SEC15 (Exocyst complex component SEC15), Saccharomyces cerevisiae

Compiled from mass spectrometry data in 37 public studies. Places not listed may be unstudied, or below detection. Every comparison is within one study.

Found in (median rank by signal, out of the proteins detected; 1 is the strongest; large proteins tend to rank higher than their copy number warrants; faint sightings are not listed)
• cultured cells — no. 1800 of 3600 (32 studies, middle half 1400 to 2400)

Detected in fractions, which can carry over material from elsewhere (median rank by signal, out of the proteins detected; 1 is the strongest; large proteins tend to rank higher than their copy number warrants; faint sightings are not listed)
• cultured cells, crude membranes — no. 660 of 3500 (1 study)
• cultured cells, carbonate-washed membranes — no. 630 of 2900 (1 study)
• cultured cells, chromatin — no. 840 of 4600 (1 study)

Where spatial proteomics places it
• plasma membrane — yeast cells

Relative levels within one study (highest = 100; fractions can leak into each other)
• fractions of cultured cells: ER membranes, Rtn1 immunoisolation 100, carbonate-washed membranes 91, crude membranes 84, whole 51

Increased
• Hsf1 depletion with Msn2/Msn4 deletion vs wild type, at 37 °C for 60 min — Saccharomyces cerevisiae cells — 2.8-fold (n=3)
• 37 °C vs 23 °C in wild type — mitochondria isolated from Saccharomyces cerevisiae YPH499 cells — 1.6-fold (n=4)

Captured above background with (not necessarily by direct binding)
• GFP-Sgt1 pull-down vs GFP alone, at 30 °C — anti-GFP pull-downs from Saccharomyces cerevisiae cells expressing GFP or GFP-Sgt1 — 2-fold (n=4)

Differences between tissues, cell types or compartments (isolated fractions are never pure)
• Elo3-isolated ER membranes vs whole cell lysate — Saccharomyces cerevisiae cells expressing Elo3 bait grown in SCD complete medium — 2.4-fold higher (n=3)
• Rtn1-isolated ER membranes vs whole cell lysate — Saccharomyces cerevisiae cells expressing Rtn1 bait grown in SCD complete medium — 2.6-fold higher (n=3)